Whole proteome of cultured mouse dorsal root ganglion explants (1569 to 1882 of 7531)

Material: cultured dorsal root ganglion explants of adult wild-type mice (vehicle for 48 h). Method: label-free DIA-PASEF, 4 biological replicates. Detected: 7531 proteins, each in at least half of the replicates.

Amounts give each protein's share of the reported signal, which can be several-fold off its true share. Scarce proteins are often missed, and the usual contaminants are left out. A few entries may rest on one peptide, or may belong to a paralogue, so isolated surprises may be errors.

Unconventional myosin-XVIIIa (Myo18a): 0.011%; Mitochondrial dicarboxylate carrier (Slc25a10): 0.011%; Abl interactor 1 (Abi1): 0.011%; Guanine nucleotide-binding protein subunit alpha-13 (Gna13): 0.011%; CAAX prenyl protease 1 homolog (Zmpste24): 0.011%; Interleukin enhancer-binding factor 2 (Ilf2): 0.011%; Nuclear mitotic apparatus protein 1 (Numa1): 0.011%; Protein kinase C and casein kinase substrate in neurons protein 2 (Pacsin2): 0.011%; Transferrin receptor protein 1 (Tfrc): 0.011%; Charged multivesicular body protein 1B1 (Chmp1b1): 0.011%.
IST1 homolog (Ist1): 0.011%; Putative phospholipase B-like 2 (Plbd2): 0.011%; Mitochondrial pyruvate carrier 2 (Mpc2): 0.011%; Disco-interacting protein 2 homolog B (Dip2b): 0.011%; Calcium-binding protein 39-like (Cab39l): 0.011%; 1-phosphatidylinositol 4,5-bisphosphate phosphodiesterase delta-4 (Plcd4): 0.011%, detected in 3 of 4; Acetyl-coenzyme A synthetase, cytoplasmic (Acss2): 0.011%; Unconventional myosin-Va (Myo5a): 0.011%; Glycerol kinase (Gk): 0.011%; DnaJ homolog subfamily A member 3, mitochondrial (Dnaja3): 0.011%.
Proto-oncogene tyrosine-protein kinase receptor Ret (Ret): 0.011%; Dynactin subunit 4 (Dctn4): 0.011%; Phospholipid scramblase 3 (Plscr3): 0.011%; Stomatin (Stom): 0.011%; Atlastin-3 (Atl3): 0.011%; GrpE protein homolog 1, mitochondrial (Grpel1): 0.011%; Reticulocalbin-2 (Rcn2): 0.011%; Ubiquitin recognition factor in ER-associated degradation protein 1 (Ufd1): 0.011%; Tripeptidyl-peptidase 1 (Tpp1): 0.011%; Eukaryotic peptide chain release factor subunit 1 (Etf1): 0.011%.
ADP-ribosylhydrolase ARH1 (Adprh): 0.011%; DNA repair nuclease/redox regulator APEX1 (Apex1): 0.011%; DnaJ homolog subfamily B member 1 (Dnajb1): 0.011%; Endoplasmic reticulum lectin 1 (Erlec1): 0.011%; EGF-like repeat and discoidin I-like domain-containing protein 3 (Edil3): 0.011%; Complement component 1 Q subcomponent-binding protein, mitochondrial (C1qbp): 0.011%; Prostatic acid phosphatase (Acp3): 0.011%; Fumarylacetoacetase (Fah): 0.011%; Neuronal membrane glycoprotein M6-a (Gpm6a): 0.011%; Tyrosine-protein phosphatase non-receptor type 11 (Ptpn11): 0.011%.
26S proteasome non-ATPase regulatory subunit 5 (Psmd5): 0.011%; CD81 antigen (Cd81): 0.011%; Activated RNA polymerase II transcriptional coactivator p15 (Sub1): 0.011%; CCR4-NOT transcription complex subunit 1 (Cnot1): 0.011%; Calcyclin-binding protein (Cacybp): 0.011%; N-alpha-acetyltransferase 15, NatA auxiliary subunit (Naa15): 0.011%; Casein kinase II subunit alpha (Csnk2a1): 0.011%; Ganglioside-induced differentiation-associated protein 1-like 1 (Gdap1l1): 0.011%; Adapter molecule crk (Crk): 0.011%; Protein FAM216A (Fam216a): 0.011%.
Adrenodoxin, mitochondrial (Fdx1): 0.011%; Phospholipid-transporting ATPase IA (Atp8a1): 0.011%; ATP-dependent DNA/RNA helicase DHX36 (Dhx36): 0.011%; Gamma-aminobutyric acid type B receptor subunit 1 (Gabbr1): 0.011%; Nicastrin (Ncstn): 0.011%; Peroxisomal carnitine O-octanoyltransferase (Crot): 0.011%; Cytochrome c oxidase subunit 7A2, mitochondrial (Cox7a2): 0.011%; Aminopeptidase N (Anpep): 0.011%; Soga3: 0.011%; Heterogeneous nuclear ribonucleoprotein D-like (Hnrnpdl): 0.011%.
CB1 cannabinoid receptor-interacting protein 1 (Cnrip1): 0.011%; Signal recognition particle subunit SRP68 (Srp68): 0.011%; Cytoskeleton-associated protein 5 (Ckap5): 0.011%; Dolichyl-diphosphooligosaccharide--protein glycosyltransferase subunit TUSC3 (Tusc3): 0.011%; Calcium uniporter protein, mitochondrial (Mcu): 0.011%; STE20/SPS1-related proline-alanine-rich protein kinase (Stk39): 0.011%; Phosphatidylserine lipase ABHD16A (Abhd16a): 0.011%; Conserved oligomeric Golgi complex subunit 4 (Cog4): 0.011%; Ras-related protein Rab-21 (Rab21): 0.011%; Splicing factor 3B subunit 1 (Sf3b1): 0.011%.
ADP-ribosylation factor 6 (Arf6): 0.011%; Amyloid-beta precursor protein (App): 0.011%; Protein lin-7 homolog C (Lin7c): 0.011%; MICOS complex subunit Mic25 (Chchd6): 0.011%; Transmembrane 9 superfamily member 4 (Tm9sf4): 0.011%; TIP41-like protein (Tiprl): 0.011%; Beta-2-syntrophin (Sntb2): 0.011%; Serine/threonine-protein kinase OSR1 (Oxsr1): 0.011%; Lipoamide acyltransferase component of branched-chain alpha-keto acid dehydrogenase complex, mitochondrial (Dbt): 0.011%; Leukocyte surface antigen CD47 (Cd47): 0.011%.
Inositol-3-phosphate synthase 1 (Isyna1): 0.011%; Bcl-2-associated transcription factor 1 (Bclaf1): 0.011%; Neural proliferation differentiation and control protein 1 (Npdc1): 0.011%; Stathmin-3 (Stmn3): 0.011%; Cordon-bleu protein-like 1 (Cobll1): 0.011%; Sarcoplasmic/endoplasmic reticulum calcium ATPase 1 (Atp2a1): 0.011%; Synapsin-1 (Syn1): 0.011%; Malignant T-cell-amplified sequence 1 (Mcts1): 0.011%; OCIA domain-containing protein 1 (Ociad1): 0.011%; Sequestosome-1 (Sqstm1): 0.011%.
Integrin alpha-V (Itgav): 0.011%; Vesicle-associated membrane protein 1 (Vamp1): 0.011%; Copine-1 (Cpne1): 0.011%; Formin-binding protein 1 (Fnbp1): 0.011%; Transmembrane protein 205 (Tmem205): 0.011%; Protein OS-9 (Os9): 0.011%; Mitochondrial import inner membrane translocase subunit TIM50 (Timm50): 0.011%; Long-chain-fatty-acid--CoA ligase 6 (Acsl6): 0.011%; Deubiquitinating protein VCPIP1 (Vcpip1): 0.011%; AMP deaminase 2 (Ampd2): 0.011%.
Lysosomal acid lipase/cholesteryl ester hydrolase (Lipa): 0.011%; Asparagine synthetase [glutamine-hydrolyzing] (Asns): 0.011%; Heme oxygenase 2 (Hmox2): 0.011%; Calcium-binding protein 39 (Cab39): 0.01%; Protein PRRC2A (Prrc2a): 0.01%; ABC-type oligopeptide transporter ABCB9 (Abcb9): 0.01%; Inositol 1,4,5-trisphosphate-gated calcium channel ITPR2 (Itpr2): 0.01%; Leucine-rich repeat-containing protein 47 (Lrrc47): 0.01%; Fibronectin type III domain-containing protein 3B (Fndc3b): 0.01%; Voltage-dependent calcium channel subunit alpha-2/delta-1 (Cacna2d1): 0.01%.
AP-3 complex subunit delta-1 (Ap3d1): 0.01%; Pleckstrin homology-like domain family B member 1 (Phldb1): 0.01%; Coronin-7 (Coro7): 0.01%; Glycerol-3-phosphate dehydrogenase 1-like protein (Gpd1l): 0.01%; Syntaxin-8 (Stx8): 0.01%; Charged multivesicular body protein 1a (Chmp1a): 0.01%; Glucose-fructose oxidoreductase domain-containing protein 1 (Gfod1): 0.01%; Cullin-1 (Cul1): 0.01%; Claudin-1 (Cldn1): 0.01%; Nucleolar protein 56 (Nop56): 0.01%.
Rho-related GTP-binding protein RhoB (Rhob): 0.01%; Golgin subfamily A member 1 (Golga1): 0.01%; Branched-chain-amino-acid aminotransferase, cytosolic (Bcat1): 0.01%; Desmin (Des): 0.01%; eIF5-mimic protein 2 (Bzw1): 0.01%; Conserved oligomeric Golgi complex subunit 8 (Cog8): 0.01%; Citramalyl-CoA lyase, mitochondrial (Clybl): 0.01%; Protein transport protein Sec61 subunit alpha isoform 2 (Sec61a2): 0.01%; SUMO-activating enzyme subunit 1 (Sae1): 0.01%; CTTNBP2 N-terminal-like protein (Cttnbp2nl): 0.01%.
GRB2-associated-binding protein 1 (Gab1): 0.01%; EH domain-containing protein 3 (Ehd3): 0.01%; Perilipin-3 (Plin3): 0.01%; NADH dehydrogenase [ubiquinone] iron-sulfur protein 6, mitochondrial (Ndufs6): 0.01%; Argininosuccinate lyase (Asl): 0.01%; Rho GTPase-activating protein 26 (Arhgap26): 0.01%; GTP-binding protein Di-Ras1 (Diras1): 0.01%; Nck-associated protein 1 (Nckap1): 0.01%; Small ribosomal subunit protein mS35 (Mrps35): 0.01%; Cytochrome c oxidase subunit 3 (mt-Co3): 0.01%.
Microtubule-associated protein 1 light chain 3 alpha (Map1lc3a): 0.01%; U4/U6 small nuclear ribonucleoprotein Prp4 (Prpf4): 0.01%; Ubiquitin-conjugating enzyme E2 D2 (Ube2d2): 0.01%; Inter-alpha-trypsin inhibitor heavy chain H5 (Itih5): 0.01%; S-adenosylmethionine synthase isoform type-2 (Mat2a): 0.01%; UBX domain-containing protein 1 (Ubxn1): 0.01%; Broad substrate specificity ATP-binding cassette transporter ABCG2 (Abcg2): 0.01%; Glycerophosphodiester phosphodiesterase 1 (Gde1): 0.01%; 2-iminobutanoate/2-iminopropanoate deaminase (Rida): 0.01%; Serine/threonine-protein phosphatase 2A catalytic subunit beta isoform (Ppp2cb): 0.01%.
Thymosin beta-4 (Tmsb4x): 0.01%; ADP-ribosylation factor-like protein 2 (Arl2): 0.01%; Putative helicase MOV-10 (Mov10): 0.01%; Calpain-5 (Capn5): 0.01%; Palmitoyltransferase ZDHHC6 (Zdhhc6): 0.01%; Glycosaminoglycan xylosylkinase (Fam20b): 0.01%; Eukaryotic translation initiation factor 2A (Eif2a): 0.01%; PDZ and LIM domain protein 7 (Pdlim7): 0.01%; U2 small nuclear ribonucleoprotein A' (Snrpa1): 0.01%; Serine/arginine-rich splicing factor 6 (Srsf6): 0.01%.
Cadherin-1 (Cdh1): 0.01%; Small VCP/p97-interacting protein (Svip): 0.01%; Protein FAM162A (Fam162a): 0.01%; Nuclear pore complex protein Nup155 (Nup155): 0.01%; Translation initiation factor eIF2B subunit beta (Eif2b2): 0.01%; Nuclear receptor subfamily 2 group C member 2 (Nr2c2): 0.01%; tRNA (guanine(6)-N(2))-methyltransferase THUMP3 (Thumpd3): 0.01%; Deoxynucleoside triphosphate triphosphohydrolase SAMHD1 (Samhd1): 0.01%; Ras-related protein Rap-1b (Rap1b): 0.01%; Large ribosomal subunit protein uL16m (Mrpl16): 0.01%.
Protein LSM12 (Lsm12): 0.01%; Guided entry of tail-anchored proteins factor CAMLG (Camlg): 0.01%; 1-acyl-sn-glycerol-3-phosphate acyltransferase gamma (Agpat3): 0.01%; Gba: 0.01%; Surfeit locus protein 4 (Surf4): 0.01%; Vacuolar protein sorting-associated protein 26B (Vps26b): 0.01%; Phosphoglucomutase-like protein 5 (Pgm5): 0.01%; Methylenetetrahydrofolate reductase (NADPH) (Mthfr): 0.01%; Hepatocyte growth factor-regulated tyrosine kinase substrate (Hgs): 0.01%; Cytoplasmic aconitate hydratase (Aco1): 0.0099%.
Vacuolar protein sorting-associated protein 4B (Vps4b): 0.0099%; Hexokinase-2 (Hk2): 0.0099%; Clathrin coat assembly protein AP180 (Snap91): 0.0099%; UDP-N-acetylhexosamine pyrophosphorylase-like protein 1 (Uap1l1): 0.0099%; Eukaryotic translation elongation factor 1 epsilon-1 (Eef1e1): 0.0099%; Alanine aminotransferase 2 (Gpt2): 0.0099%; Mitofusin-2 (Mfn2): 0.0099%; Core-binding factor subunit beta (Cbfb): 0.0099%; (3R)-3-hydroxyacyl-CoA dehydrogenase (Hsd17b8): 0.0099%; Poly(U)-binding-splicing factor PUF60 (Puf60): 0.0099%.
Synaptotagmin-4 (Syt4): 0.0099%; General transcription factor 3C polypeptide 4 (Gtf3c4): 0.0098%; Beta-arrestin-1 (Arrb1): 0.0098%; Diacylglycerol kinase epsilon (Dgke): 0.0098%; Solute carrier family 2, facilitated glucose transporter member 3 (Slc2a3): 0.0098%; Proteasome activator complex subunit 1 (Psme1): 0.0098%; Band 3 anion transport protein (Slc4a1): 0.0098%; Deoxyguanosine kinase, mitochondrial (Dguok): 0.0098%; Ubiquitin-like domain-containing CTD phosphatase 1 (Ublcp1): 0.0098%; Synaptophysin-like protein 1 (Sypl1): 0.0098%.
Adenylosuccinate synthetase isozyme 2 (Adss2): 0.0098%; Attractin (Atrn): 0.0098%; GPI-anchor transamidase component PIGS (Pigs): 0.0098%; Contactin-associated protein 1 (Cntnap1): 0.0097%; Tetraspanin-8 (Tspan8): 0.0097%; Endoplasmic reticulum junction formation protein lunapark (Lnpk): 0.0097%; Eukaryotic translation initiation factor 4 gamma 2 (Eif4g2): 0.0097%; Complex I assembly factor ACAD9, mitochondrial (Acad9): 0.0097%; Transmembrane protein 41B (Tmem41b): 0.0097%; ARF GTPase-activating protein GIT1 (Git1): 0.0097%.
Cyclin-dependent kinase 5 (Cdk5): 0.0097%; Transformer-2 protein homolog beta (Tra2b): 0.0097%; CD82 antigen (Cd82): 0.0097%; Serine/threonine-protein phosphatase 5 (Ppp5c): 0.0097%; Fibroblast growth factor 2 (Fgf2): 0.0097%; Testis-expressed protein 264 homolog (Tex264): 0.0097%; Choline dehydrogenase, mitochondrial (Chdh): 0.0096%; Casein kinase I isoform alpha (Csnk1a1): 0.0096%; Far upstream element-binding protein 1 (Fubp1): 0.0096%; Charged multivesicular body protein 2a (Chmp2a): 0.0096%.
Glypican-1 (Gpc1): 0.0096%; S-methyl-5'-thioadenosine phosphorylase (Mtap): 0.0096%; Guanine nucleotide-exchange factor SEC12 (Preb): 0.0096%; Transport and Golgi organization protein 1 homolog (Mia3): 0.0096%; NLR family member X1 (Nlrx1): 0.0096%; Zyxin (Zyx): 0.0096%; Dysferlin (Dysf): 0.0096%; Protein mago nashi homolog (Magoh): 0.0096%; Paralemmin-1 (Palm): 0.0096%; Reticulocalbin-1 (Rcn1): 0.0096%.
Polypyrimidine tract-binding protein 2 (Ptbp2): 0.0095%; Cell adhesion molecule 1 (Cadm1): 0.0095%; AP-1 complex subunit mu-1 (Ap1m1): 0.0095%; Mitotic checkpoint protein BUB3 (Bub3): 0.0095%; 6-phosphogluconolactonase (Pgls): 0.0095%; Serine/threonine-protein phosphatase PP1-gamma catalytic subunit (Ppp1cc): 0.0095%; ATP-binding cassette sub-family F member 2 (Abcf2): 0.0095%; Hepatoma-derived growth factor-related protein 3 (Hdgfl3): 0.0095%; COP9 signalosome complex subunit 6 (Cops6): 0.0095%; 45 kDa calcium-binding protein (Sdf4): 0.0095%.
Acyl-CoA desaturase 1 (Scd1): 0.0095%; High mobility group protein B2 (Hmgb2): 0.0095%; Lysocardiolipin acyltransferase 1 (Lclat1): 0.0095%; Acyl-protein thioesterase 2 (Lypla2): 0.0095%; Janus kinase and microtubule-interacting protein 3 (Jakmip3): 0.0095%; Ribose-phosphate pyrophosphokinase 1 (Prps1): 0.0095%; Beta-hexosaminidase subunit alpha (Hexa): 0.0094%; Mitochondrial pyruvate carrier 1 (Mpc1): 0.0094%; Reticulocalbin-3 (Rcn3): 0.0094%; Early endosome antigen 1 (Eea1): 0.0094%.
Translin-associated protein X (Tsnax): 0.0094%; Limbic system-associated membrane protein (Lsamp): 0.0094%; Endophilin-B1 (Sh3glb1): 0.0094%; ATP-dependent RNA helicase DHX15 (Dhx15): 0.0094%; Cytochrome b-c1 complex subunit 6, mitochondrial (Uqcrh): 0.0094%; Programmed cell death protein 10 (Pdcd10): 0.0094%; E3 ubiquitin-protein ligase CHIP (Stub1): 0.0094%; Ubiquitin-conjugating enzyme E2 Z (Ube2z): 0.0094%; Insulin-degrading enzyme (Ide): 0.0094%; Arf-GAP with Rho-GAP domain, ANK repeat and PH domain-containing protein 1 (Arap1): 0.0093%.
Bcl-2-like protein 13 (Bcl2l13): 0.0093%; Omega-amidase NIT2 (Nit2): 0.0093%; Arylsulfatase B (Arsb): 0.0093%; 2-oxoisovalerate dehydrogenase subunit alpha, mitochondrial (Bckdha): 0.0093%; Pyridoxal kinase (Pdxk): 0.0093%; Protein sel-1 homolog 1 (Sel1l): 0.0093%; Phospholipase A-2-activating protein (Plaa): 0.0093%; Serine/arginine-rich splicing factor 9 (Srsf9): 0.0093%; WD repeat domain phosphoinositide-interacting protein 2 (Wipi2): 0.0093%; Stromal membrane-associated protein 1 (Smap1): 0.0093%.
Tripartite motif-containing protein 2 (Trim2): 0.0093%; Type 1 phosphatidylinositol 4,5-bisphosphate 4-phosphatase (Pip4p1): 0.0093%; Secretory carrier-associated membrane protein 3 (Scamp3): 0.0093%; Methylcrotonoyl-CoA carboxylase subunit alpha, mitochondrial (Mccc1): 0.0093%; Serine incorporator 5 (Serinc5): 0.0093%; NFU1 iron-sulfur cluster scaffold homolog, mitochondrial (Nfu1): 0.0092%; Adenosine 5'-monophosphoramidase HINT2 (Hint2): 0.0092%; NADH dehydrogenase [ubiquinone] 1 beta subcomplex subunit 7 (Ndufb7): 0.0092%; Myeloid-associated differentiation marker (Myadm): 0.0092%; Ubiquinone biosynthesis protein COQ9, mitochondrial (Coq9): 0.0092%.
Polyadenylate-binding protein 2 (Pabpn1): 0.0092%; Sulfotransferase 4A1 (Sult4a1): 0.0092%; Methionine adenosyltransferase 2 subunit beta (Mat2b): 0.0092%; Methionine aminopeptidase 2 (Metap2): 0.0092%; 5'(3')-deoxyribonucleotidase, cytosolic type (Nt5c): 0.0092%; Large ribosomal subunit protein mL44 (Mrpl44): 0.0092%; Stalled ribosome sensor GCN1 (Gcn1): 0.0091%; Protein CDV3 (Cdv3): 0.0091%; Integrin alpha-2 (Itga2): 0.0091%; Neutral amino acid transporter A (Slc1a4): 0.0091%.
NIF3-like protein 1 (Nif3l1): 0.0091%; RWD domain-containing protein 1 (Rwdd1): 0.0091%; Glycine cleavage system H protein, mitochondrial (Gcsh): 0.0091%; Acyl-coenzyme A thioesterase THEM4 (Them4): 0.0091%; Peripheral plasma membrane protein CASK (Cask): 0.0091%; Rho-related GTP-binding protein RhoC (Rhoc): 0.0091%; Metalloreductase STEAP3 (Steap3): 0.0091%; NADH dehydrogenase [ubiquinone] 1 alpha subcomplex subunit 7 (Ndufa7): 0.0091%; Transcription elongation factor A protein-like 3 (Tceal3): 0.009%; Actin-histidine N-methyltransferase (Setd3): 0.009%.
m7GpppX diphosphatase (Dcps): 0.009%; Collagen alpha-1(XI) chain (Col11a1): 0.009%; Elongation factor Ts, mitochondrial (Tsfm): 0.009%; Exportin-1 (Xpo1): 0.009%; MAP7 domain-containing protein 2 (Map7d2): 0.009%; Ras-related protein R-Ras (Rras): 0.009%; Small glutamine-rich tetratricopeptide repeat-containing protein alpha (Sgta): 0.009%; Ankyrin repeat domain-containing protein 17 (Ankrd17): 0.009%; Platelet-activating factor acetylhydrolase IB subunit alpha1 (Pafah1b3): 0.009%; Prostaglandin reductase 2 (Ptgr2): 0.009%.
ATP-dependent RNA helicase DDX19A (Ddx19a): 0.0089%; Tensin-3 (Tns3): 0.0089%; RNA-binding protein 14 (Rbm14): 0.0089%; Heparan sulfate 2-O-sulfotransferase 1 (Hs2st1): 0.0089%.